bFGF-induced phosphorylation in human D425 medulloblastoma cells pretreated with the FRS2-targeting compound C7

Serum-starved D425 medulloblastoma cells were pretreated for an hour with 10 µM C7, a small molecule reported to target the FGF receptor adaptor FRS2. They then received basic fibroblast growth factor or PBS for five minutes, and phosphopeptides were enriched on Fe-NTA beads. Blocking FRS2 would be expected to weaken the signal from the receptor to ERK.

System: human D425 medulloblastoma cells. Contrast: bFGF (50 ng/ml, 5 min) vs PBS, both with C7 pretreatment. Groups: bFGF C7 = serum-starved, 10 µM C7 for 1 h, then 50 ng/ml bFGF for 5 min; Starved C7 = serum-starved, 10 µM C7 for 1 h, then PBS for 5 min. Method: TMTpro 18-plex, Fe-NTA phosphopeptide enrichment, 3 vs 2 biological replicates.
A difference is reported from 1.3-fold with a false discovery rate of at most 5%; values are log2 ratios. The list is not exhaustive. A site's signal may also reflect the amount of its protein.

Of 16325 phosphorylation sites compared, 6 were higher and 14 lower in “bFGF C7” than in “Starved C7”.

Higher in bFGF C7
MAPK1 Y187 [P28482]; +2.0, 3/3 agree
MAPK1 T185 [P28482]; +1.0, 3/3 agree
MAPK3 Y204 [P27361]; +0.9, 3/3 agree
NGDN S143 [Q8NEJ9]; +0.6, 3/3 agree
CBX1 S89 [P83916]; +0.5, 3/3 agree
ZRANB2 S153 [O95218]; +0.5, 3/3 agree

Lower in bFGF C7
RPL19 S189 [P84098]; -1.7, 3/3 agree
POLR3G S157 [O15318]; -1.1, 3/3 agree
SRRM2 S222 [Q9UQ35]; -0.9, 3/3 agree
TNFAIP8L2 S5 [Q6P589]; -0.8, 3/3 agree
TOP2A S1377 [P11388]; -0.8, 3/3 agree
CDK12 S133 [Q9NYV4]; -0.7, 3/3 agree
RSL1D1 S427 [O76021]; -0.7, 3/3 agree
CSNK1E S323 [P49674]; -0.6, 3/3 agree
CDK12 S1083 [Q9NYV4]; -0.6, 3/3 agree
FMNL2 S679 [Q96PY5]; -0.6, 3/3 agree
WDR75 S796 [Q8IWA0]; -0.6, 3/3 agree
RPS3 T221 [P23396]; -0.6, 3/3 agree
MAP4 S853 [P27816]; -0.5, 3/3 agree
BBX S844 [Q8WY36]; -0.5, 3/3 agree

Activation-loop phosphorylation of ERK2 (MAPK1 Y187 and T185) and ERK1 (MAPK3 Y204) still rises. Far fewer other sites respond, though, and RSK and BRAF sites are not among them, consistent with partial dampening of the pathway.